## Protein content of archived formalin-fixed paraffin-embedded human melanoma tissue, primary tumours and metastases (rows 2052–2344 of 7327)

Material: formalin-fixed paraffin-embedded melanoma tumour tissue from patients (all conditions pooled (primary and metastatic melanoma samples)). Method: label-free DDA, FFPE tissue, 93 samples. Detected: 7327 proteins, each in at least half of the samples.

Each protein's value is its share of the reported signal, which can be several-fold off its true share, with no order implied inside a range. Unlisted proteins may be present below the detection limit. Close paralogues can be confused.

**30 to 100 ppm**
Gene,Accession,Protein
AAAS,Q9NRG9,Aladin
AACS,Q86V21,Acetoacetyl-CoA synthetase
ABHD10,Q9NUJ1,"Palmitoyl-protein thioesterase ABHD10, mitochondrial"
ABI3BP,Q7Z7G0,Target of Nesh-SH3
ACAD10,Q6JQN1,Acyl-CoA dehydrogenase family member 10
ACADSB,P45954,"Short/branched chain specific acyl-CoA dehydrogenase, mitochondrial"
ACP2,P11117,Lysosomal acid phosphatase
ACSF2,Q96CM8,"Medium-chain acyl-CoA ligase ACSF2, mitochondrial"
ACSF3,Q4G176,"Malonate--CoA ligase ACSF3, mitochondrial"
ACTL6A,O96019,Actin-like protein 6A
ADH7,P40394,All-trans-retinol dehydrogenase [NAD(+)] ADH7
AGO1,Q9UL18,Protein argonaute-1
AIMP2,Q13155,Aminoacyl tRNA synthase complex-interacting multifunctional protein 2
ALG13,Q9NP73,UDP-N-acetylglucosamine transferase subunit ALG13
APOH,P02749,Beta-2-glycoprotein 1
APOL1,O14791,Apolipoprotein L1
AQR,O60306,RNA helicase aquarius
ARFGAP2,Q8N6H7,ADP-ribosylation factor GTPase-activating protein 2
ARGLU1,Q9NWB6,Arginine and glutamate-rich protein 1
ARHGEF11,O15085,Rho guanine nucleotide exchange factor 11
ARHGEF17,Q96PE2,Rho guanine nucleotide exchange factor 17
ARHGEF6,Q15052,Rho guanine nucleotide exchange factor 6
ASCC3,Q8N3C0,Activating signal cointegrator 1 complex subunit 3
ASL,P04424,Argininosuccinate lyase
ATP13A4,Q4VNC1,Probable cation-transporting ATPase 13A4
ATP5ME,P56385,"ATP synthase F(0) complex subunit e, mitochondrial"
AZU1,P20160,Azurocidin
BCAN,Q96GW7,Brevican core protein
BCAT2,O15382,"Branched-chain-amino-acid aminotransferase, mitochondrial"
BCKDHA,P12694,"2-oxoisovalerate dehydrogenase subunit alpha, mitochondrial"
BDH2,Q9BUT1,Dehydrogenase/reductase SDR family member 6
BPGM,P07738,Bisphosphoglycerate mutase
BRAT1,Q6PJG6,Integrator complex assembly factor BRAT1
BSG,P35613,Basigin
C1QA,P02745,Complement C1q subcomponent subunit A
C1QC,P02747,Complement C1q subcomponent subunit C
C4B,P0C0L5,Complement C4-B
CAMP,P49913,Cathelicidin antimicrobial peptide
CBR3,O75828,Carbonyl reductase [NADPH] 3
CCDC22,O60826,Coiled-coil domain-containing protein 22
CCDC50,Q8IVM0,Coiled-coil domain-containing protein 50
CCDC93,Q567U6,Coiled-coil domain-containing protein 93
CD209,Q9NNX6,CD209 antigen
CD47,Q08722,Leukocyte surface antigen CD47
CD63,P08962,CD63 antigen
CD9,P21926,CD9 antigen
CDK11B,P21127,Cyclin-dependent kinase 11B
CERT1,Q9Y5P4,Ceramide transfer protein
CHD1L,Q86WJ1,Chromodomain-helicase-DNA-binding protein 1-like
CHERP,Q8IWX8,Calcium homeostasis endoplasmic reticulum protein
CILP,O75339,Cartilage intermediate layer protein 1
CLASP1,Q7Z460,CLIP-associating protein 1
CLTA,P09496,Clathrin light chain A
CMPK1,P30085,UMP-CMP kinase
CNOT3,O75175,CCR4-NOT transcription complex subunit 3
COG4,Q9H9E3,Conserved oligomeric Golgi complex subunit 4
COPE,O14579,Coatomer subunit epsilon
CPB2,Q96IY4,Carboxypeptidase B2
CPOX,P36551,"Oxygen-dependent coproporphyrinogen-III oxidase, mitochondrial"
CPSF7,Q8N684,Cleavage and polyadenylation specificity factor subunit 7
CRK,P46108,Adapter molecule crk
CROCC,Q5TZA2,Rootletin
CRTAP,O75718,Cartilage-associated protein
CSTF3,Q12996,Cleavage stimulation factor subunit 3
CTSA,P10619,Lysosomal protective protein
CYB5R2,Q6BCY4,NADH-cytochrome b5 reductase 2
DAB2,P98082,Disabled homolog 2
DBI,P07108,Acyl-CoA-binding protein
DCLK1,O15075,Serine/threonine-protein kinase DCLK1
DCTN3,O75935,Dynactin subunit 3
DDT,P30046,D-dopachrome decarboxylase
DDX6,P26196,Probable ATP-dependent RNA helicase DDX6
DEF6,Q9H4E7,Differentially expressed in FDCP 6 homolog
DHRS1,Q96LJ7,Dehydrogenase/reductase SDR family member 1
DHRS4,Q9BTZ2,Dehydrogenase/reductase SDR family member 4
DHX36,Q9H2U1,ATP-dependent DNA/RNA helicase DHX36
DIS3,Q9Y2L1,Exosome complex exonuclease RRP44
DLG1,Q12959,Disks large homolog 1
DNMT1,P26358,DNA (cytosine-5)-methyltransferase 1
DOCK11,Q5JSL3,Dedicator of cytokinesis protein 11
DPT,Q07507,Dermatopontin
DPYD,Q12882,Dihydropyrimidine dehydrogenase [NADP(+)]
EBNA1BP2,Q99848,Probable rRNA-processing protein EBP2
ECI1,P42126,"Enoyl-CoA delta isomerase 1, mitochondrial"
EEF1A2,Q05639,Elongation factor 1-alpha 2
EGFR,P00533,Epidermal growth factor receptor
EHHADH,Q08426,Peroxisomal bifunctional enzyme
EIF2AK2,P19525,"Interferon-induced, double-stranded RNA-activated protein kinase"
EIF4E,P06730,Eukaryotic translation initiation factor 4E
ELOB,Q15370,Elongin-B
EPB42,P16452,Protein 4.2
EPS15,P42566,Epidermal growth factor receptor substrate 15
ERC1,Q8IUD2,ELKS/Rab6-interacting/CAST family member 1
ERMP1,Q7Z2K6,Endoplasmic reticulum metallopeptidase 1
EXOC1,Q9NV70,Exocyst complex component 1
FAF2,Q96CS3,FAS-associated factor 2
FAM3C,Q92520,Protein FAM3C
FAU,P62861,Ubiquitin-like FUBI-ribosomal protein eS30 fusion protein
FGD3,Q5JSP0,"FYVE, RhoGEF and PH domain-containing protein 3"
FKBP15,Q5T1M5,FK506-binding protein 15
FMOD,Q06828,Fibromodulin
FOLR2,P14207,Folate receptor beta
FTO,Q9C0B1,Alpha-ketoglutarate-dependent dioxygenase FTO
FTSJ3,Q8IY81,pre-rRNA 2'-O-ribose RNA methyltransferase FTSJ3
FUCA1,P04066,Tissue alpha-L-fucosidase
FYB1,O15117,FYN-binding protein 1
GAK,O14976,Cyclin-G-associated kinase
GALE,Q14376,UDP-glucose 4-epimerase
GEMIN5,Q8TEQ6,Gem-associated protein 5
GGH,Q92820,Gamma-glutamyl hydrolase
GNG12,Q9UBI6,Guanine nucleotide-binding protein G(I)/G(S)/G(O) subunit gamma-12
GNL3,Q9BVP2,Guanine nucleotide-binding protein-like 3
GOLGA1,Q92805,Golgin subfamily A member 1
GOLGA2,Q08379,Golgin subfamily A member 2
GRPEL1,Q9HAV7,"GrpE protein homolog 1, mitochondrial"
GSDME,O60443,Gasdermin-E
GUK1,Q16774,Guanylate kinase
HACD3,Q9P035,Very-long-chain (3R)-3-hydroxyacyl-CoA dehydratase 3
HEBP1,Q9NRV9,Heme-binding protein 1
HECTD1,Q9ULT8,E3 ubiquitin-protein ligase HECTD1
HINT2,Q9BX68,Adenosine 5'-monophosphoramidase HINT2
HIP1,O00291,Huntingtin-interacting protein 1
HM13,Q8TCT9,Signal peptide peptidase
HMGCL,P35914,"Hydroxymethylglutaryl-CoA lyase, mitochondrial"
HMOX1,P09601,Heme oxygenase 1
HMOX2,P30519,Heme oxygenase 2
HNRNPH2,P55795,Heterogeneous nuclear ribonucleoprotein H2
HNRNPLL,Q8WVV9,Heterogeneous nuclear ribonucleoprotein L-like
IFIT3,O14879,Interferon-induced protein with tetratricopeptide repeats 3
IGF2BP2,Q9Y6M1,Insulin-like growth factor 2 mRNA-binding protein 2
IMPA1,P29218,Inositol monophosphatase 1
IPO8,O15397,Importin-8
ITPKB,P27987,Inositol-trisphosphate 3-kinase B
KIAA0825,Q8IV33,Uncharacterized protein KIAA0825
KPNA6,O60684,Importin subunit alpha-7
KPRP,Q5T749,Keratinocyte proline-rich protein
KRT23,Q9C075,"Keratin, type I cytoskeletal 23"
KRT27,Q7Z3Y8,"Keratin, type I cytoskeletal 27"
LAD1,O00515,Ladinin-1
LAMP2,P13473,Lysosome-associated membrane glycoprotein 2
LANCL2,Q9NS86,LanC-like protein 2
LCN2,P80188,Neutrophil gelatinase-associated lipocalin
LRG1,P02750,Leucine-rich alpha-2-glycoprotein
LSM2,Q9Y333,U6 snRNA-associated Sm-like protein LSm2
LXN,Q9BS40,Latexin
LYST,Q99698,Lysosomal-trafficking regulator
MAN2B1,O00754,Lysosomal alpha-mannosidase
MAP3K3,Q99759,Mitogen-activated protein kinase kinase kinase 3
MAP4K1,Q92918,Mitogen-activated protein kinase kinase kinase kinase 1
MARCKS,P29966,Myristoylated alanine-rich C-kinase substrate
MCCC2,Q9HCC0,"Methylcrotonoyl-CoA carboxylase beta chain, mitochondrial"
MFGE8,Q08431,Lactadherin
MFN2,O95140,Mitofusin-2
MME,P08473,Neprilysin
MMS19,Q96T76,MMS19 nucleotide excision repair protein homolog
MMUT,P22033,"Methylmalonyl-CoA mutase, mitochondrial"
MOSPD2,Q8NHP6,Motile sperm domain-containing protein 2
MPP1,Q00013,55 kDa erythrocyte membrane protein
MROH1,Q8NDA8,Maestro heat-like repeat-containing protein family member 1
MRPL11,Q9Y3B7,Large ribosomal subunit protein uL11m
MRPS16,Q9Y3D3,Small ribosomal subunit protein bS16m
MRPS27,Q92552,Small ribosomal subunit protein mS27
MRPS35,P82673,Small ribosomal subunit protein mS35
MRPS5,P82675,Small ribosomal subunit protein uS5m
MTARC2,Q969Z3,Mitochondrial amidoxime reducing component 2
MTHFD1L,Q6UB35,"Monofunctional C1-tetrahydrofolate synthase, mitochondrial"
MYH2,Q9UKX2,Myosin-2
NADK2,Q4G0N4,"NAD kinase 2, mitochondrial"
NAE1,Q13564,NEDD8-activating enzyme E1 regulatory subunit
NAXD,Q8IW45,ATP-dependent (S)-NAD(P)H-hydrate dehydratase
NDUFA12,Q9UI09,NADH dehydrogenase [ubiquinone] 1 alpha subcomplex subunit 12
NME3,Q13232,Nucleoside diphosphate kinase 3
NMRAL1,Q9HBL8,NmrA-like family domain-containing protein 1
NOC3L,Q8WTT2,Nucleolar complex protein 3 homolog
NUP54,Q7Z3B4,Nucleoporin p54
NUP58,Q9BVL2,Nucleoporin p58/p45
OCIAD1,Q9NX40,OCIA domain-containing protein 1
OSTF1,Q92882,Osteoclast-stimulating factor 1
P3H1,Q32P28,Prolyl 3-hydroxylase 1
PAPSS1,O43252,Bifunctional 3'-phosphoadenosine 5'-phosphosulfate synthase 1
PCYT2,Q99447,Ethanolamine-phosphate cytidylyltransferase
PDCD10,Q9BUL8,Programmed cell death protein 10
PDCD6,O75340,Programmed cell death protein 6
PDE12,Q6L8Q7,"2',5'-phosphodiesterase 12"
PDIA5,Q14554,Protein disulfide-isomerase A5
PDS5A,Q29RF7,Sister chromatid cohesion protein PDS5 homolog A
PEA15,Q15121,Astrocytic phosphoprotein PEA-15
PEF1,Q9UBV8,Peflin
PEX11B,O96011,Peroxisomal membrane protein 11B
PGM3,O95394,Phosphoacetylglucosamine mutase
PHLDB1,Q86UU1,Pleckstrin homology-like domain family B member 1
PI4K2A,Q9BTU6,Phosphatidylinositol 4-kinase type 2-alpha
PIK3CD,O00329,"Phosphatidylinositol 4,5-bisphosphate 3-kinase catalytic subunit delta isoform"
PITPNB,P48739,Phosphatidylinositol transfer protein beta isoform
PLAA,Q9Y263,Phospholipase A-2-activating protein
PLBD2,Q8NHP8,Putative phospholipase B-like 2
PLP2,Q04941,Proteolipid protein 2
PMVK,Q15126,Phosphomevalonate kinase
PNKP,Q96T60,Bifunctional polynucleotide phosphatase/kinase
PNPLA6,Q8IY17,Patatin-like phospholipase domain-containing protein 6
POLR2E,P19388,"DNA-directed RNA polymerases I, II, and III subunit RPABC1"
PPCS,Q9HAB8,Phosphopantothenate--cysteine ligase
PPIP5K2,O43314,Inositol hexakisphosphate and diphosphoinositol-pentakisphosphate kinase 2
PPP6R1,Q9UPN7,Serine/threonine-protein phosphatase 6 regulatory subunit 1
PPP6R3,Q5H9R7,Serine/threonine-protein phosphatase 6 regulatory subunit 3
PRCP,P42785,Lysosomal Pro-X carboxypeptidase
PROS1,P07225,Vitamin K-dependent protein S
PRP4K,Q13523,Serine/threonine-protein kinase PRP4 homolog
PRPF40A,O75400,Pre-mRNA-processing factor 40 homolog A
PRPSAP2,O60256,Phosphoribosyl pyrophosphate synthase-associated protein 2
PSMB4,P28070,Proteasome subunit beta type-4
PTK2,Q05397,Focal adhesion kinase 1
PYCR2,Q96C36,Pyrroline-5-carboxylate reductase 2
RAB3GAP1,Q15042,Rab3 GTPase-activating protein catalytic subunit
RAC1,P63000,Ras-related C3 botulinum toxin substrate 1
RALA,P11233,Ras-related protein Ral-A
RANBP3,Q9H6Z4,Ran-binding protein 3
RBM3,P98179,RNA-binding protein 3
RCC1,P18754,Regulator of chromosome condensation
RDH12,Q96NR8,Retinol dehydrogenase 12
REEP5,Q00765,Receptor expression-enhancing protein 5
RETSAT,Q6NUM9,"All-trans-retinol 13,14-reductase"
RIGI,O95786,Antiviral innate immune response receptor RIG-I
RMDN3,Q96TC7,Regulator of microtubule dynamics protein 3
RNASE3,P12724,Eosinophil cationic protein
RNASEH2A,O75792,Ribonuclease H2 subunit A
RNF40,O75150,E3 ubiquitin-protein ligase BRE1B
RNMT,O43148,mRNA cap guanine-N(7) methyltransferase
RPL29,P47914,Large ribosomal subunit protein eL29
RPL38,P63173,Large ribosomal subunit protein eL38
RPRD1B,Q9NQG5,Regulation of nuclear pre-mRNA domain-containing protein 1B
RPS15,P62841,Small ribosomal subunit protein uS19
RPS21,P63220,Small ribosomal subunit protein eS21
RPS4Y1,P22090,"Small ribosomal subunit protein eS4, Y isoform 1"
S100B,P04271,Protein S100-B
SART1,O43290,U4/U6.U5 tri-snRNP-associated protein 1
SCCPDH,Q8NBX0,Saccharopine dehydrogenase-like oxidoreductase
SCP2,P22307,Sterol carrier protein 2
SEC16A,O15027,Protein transport protein Sec16A
SEC63,Q9UGP8,Translocation protein SEC63 homolog
SELENOH,Q8IZQ5,Selenoprotein H
SERPINA12,Q8IW75,Serpin A12
SGSH,P51688,N-sulphoglucosamine sulphohydrolase
SH3BGRL,O75368,Adapter SH3BGRL
SH3BGRL3,Q9H299,SH3 domain-binding glutamic acid-rich-like protein 3
SLC12A4,Q9UP95,Solute carrier family 12 member 4
SMARCC1,Q92922,SWI/SNF complex subunit SMARCC1
SMTN,P53814,Smoothelin
SNCA,P37840,Alpha-synuclein
SORBS1,Q9BX66,Sorbin and SH3 domain-containing protein 1
SORD,Q00796,Sorbitol dehydrogenase
SPECC1,Q5M775,Cytospin-B
SPTLC1,O15269,Serine palmitoyltransferase 1
SRC,P12931,Proto-oncogene tyrosine-protein kinase Src
SRM,P19623,Spermidine synthase
SRP54,P61011,Signal recognition particle subunit SRP54
SSR4,P51571,Translocon-associated protein subunit delta
STAG2,Q8N3U4,Cohesin subunit SA-2
STAM,Q92783,Signal transducing adapter molecule 1
STRN,O43815,Striatin
STT3B,Q8TCJ2,Dolichyl-diphosphooligosaccharide--protein glycosyltransferase subunit STT3B
STXBP5,Q5T5C0,Syntaxin-binding protein 5
SUMF2,Q8NBJ7,Inactive C-alpha-formylglycine-generating enzyme 2
SYK,P43405,Tyrosine-protein kinase SYK
SYMPK,Q92797,Symplekin
TAOK3,Q9H2K8,Serine/threonine-protein kinase TAO3
TAP1,Q03518,Antigen peptide transporter 1
TBC1D10A,Q9BXI6,TBC1 domain family member 10A
TBCC,Q15814,Tubulin-specific chaperone C
TBL2,Q9Y4P3,Transducin beta-like protein 2
TBL3,Q12788,Transducin beta-like protein 3
TBRG4,Q969Z0,FAST kinase domain-containing protein 4
TERF2IP,Q9NYB0,Telomeric repeat-binding factor 2-interacting protein 1
TFAP2A,P05549,Transcription factor AP-2-alpha
TGM3,Q08188,Protein-glutamine gamma-glutamyltransferase E
THY1,P04216,Thy-1 membrane glycoprotein
TIPRL,O75663,TIP41-like protein
TNFAIP2,Q03169,Tumor necrosis factor alpha-induced protein 2
TRPV2,Q9Y5S1,Transient receptor potential cation channel subfamily V member 2
UAP1L1,Q3KQV9,UDP-N-acetylhexosamine pyrophosphorylase-like protein 1
UCHL5,Q9Y5K5,Ubiquitin carboxyl-terminal hydrolase isozyme L5
UFD1,Q92890,Ubiquitin recognition factor in ER-associated degradation protein 1
USP15,Q9Y4E8,Ubiquitin carboxyl-terminal hydrolase 15
VWA8,A3KMH1,von Willebrand factor A domain-containing protein 8
WASHC3,Q9Y3C0,WASH complex subunit 3
WBP2,Q969T9,WW domain-binding protein 2
WDFY1,Q8IWB7,WD repeat and FYVE domain-containing protein 1
WDR12,Q9GZL7,Ribosome biogenesis protein WDR12
WDR82,Q6UXN9,WD repeat-containing protein 82
XPO4,Q9C0E2,Exportin-4
XPOT,O43592,Exportin-T
ZGPAT,Q8N5A5,Zinc finger CCCH-type with G patch domain-containing protein
ZMPSTE24,O75844,CAAX prenyl protease 1 homolog